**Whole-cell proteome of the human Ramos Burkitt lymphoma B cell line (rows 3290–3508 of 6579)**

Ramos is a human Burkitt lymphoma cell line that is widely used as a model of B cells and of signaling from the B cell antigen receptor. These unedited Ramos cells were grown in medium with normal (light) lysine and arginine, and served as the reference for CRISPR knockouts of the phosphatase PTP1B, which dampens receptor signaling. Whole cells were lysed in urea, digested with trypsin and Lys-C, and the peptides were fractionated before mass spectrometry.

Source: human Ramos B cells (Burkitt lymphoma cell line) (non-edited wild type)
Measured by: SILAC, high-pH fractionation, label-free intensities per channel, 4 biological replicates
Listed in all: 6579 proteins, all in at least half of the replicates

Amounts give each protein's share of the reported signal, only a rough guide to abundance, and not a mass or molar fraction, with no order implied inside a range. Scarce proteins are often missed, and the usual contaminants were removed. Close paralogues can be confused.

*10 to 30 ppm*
ABCB1
ABI3
ABLIM1
ADPGK
AGFG1
ALG1
ANKLE2
ARFGAP1
ARFIP2
ASCC2
ASPSCR1
ATP6V0A1
ATR
ATRX
ATXN3
BASP1
BCL2L13
BOD1L1
BPNT2
C17orf75
CAMK2G
CAPN7
CASP1
CCDC93
CCM2
CD19
CDK14
CEP131
CEP41
CEP97
CERS2
CFAP298
CFL2
CHAC2
CHP1
CHTF18
CIAO2A
CLPTM1
CNOT4
COG8
COMMD10
COTL1
COX7A2L
CREBBP
CRTAP
DCAF1
DCP1A
DCTD
DCUN1D5
DDX28
DENND4C
DHPS
DLGAP5
DMAP1
DNAJB6
DYNLT1
EIF4EBP1
EIF4ENIF1
EP400
ERI1
ETS1
EXOC5
EXOC7
EXOSC1
EXOSC6
EXOSC9
F8A1
FAM162A
FANCD2
FGD4
FUCA1
GALE
GATB
GINS1
GLE1
GMIP
GPATCH8
GSPT2
GTPBP3
GTSF1
GUK1
H1-10
H3BN98 (40S ribosomal protein S15a)
HAGH
HAUS4
HAX1
HCCS
HECTD3
HIKESHI
ICAM2
INPPL1
INTS6
ISG15
KIFAP3
KRI1
LAMP5
LAMTOR2
LANCL2
LEMD2
LMNA
LRRC57
LRRK1
MARS2
MASTL
MCEE
MCRIP1
MDP1
MED4
METTL14
MFN1
MGAT2
MICOS13
MORC2
MPC2
MRI1
MRPL16
MRPL20
MRPL23
MRPL33
MRPL57
MRPS21
MRPS24
MTIF2
MTMR1
MVK
MYD88
NAA16
NAT1
NCAPD3
NCBP3
NDUFB11
NSRP1
NUB1
NUBP1
NUF2
OCIAD2
OSBPL10
OSTC
OTULIN
OXSM
PAAF1
PANK4
PAX5
PCNT
PDE4A
PDIA5
PDK3
PEX14
PI4KA
PNPLA6
POGLUT1
POLD4
POLE4
POMP
PPHLN1
PPP2R5E
PRDM10
PREPL
PRKCI
PSMG3
QRICH1
RASA1
RBFOX2
RBM34
RBPJ
RELCH
RETSAT
RHOT1
RIOK1
RNASEL
RRM2B
SARM1
SCD
SELENOT
SETD7
SHC1
SIT1
SLC38A5
SNAP29
SNIP1
SPAG7
SPC25
SRBD1
STAT5B/STAT5A
STX8
STXBP1
TBC1D23
THADA
THEM6
TIMMDC1
TK1
TMCO1
TMEM126A
TMEM209
TMEM41A
TOE1
TOP3B
TOPBP1
TPP1
TRAF2
TRAPPC1
TRAPPC11
TRAPPC5
TRIM22
TRIP12
UBE2J1
UBE2S
UBE3C
VPS36
VPS39
VPS41
WASF1
WDR70
WDR91
WWC1
ZC3H12D
ZC3H7A
ZC3H7B
ZNF24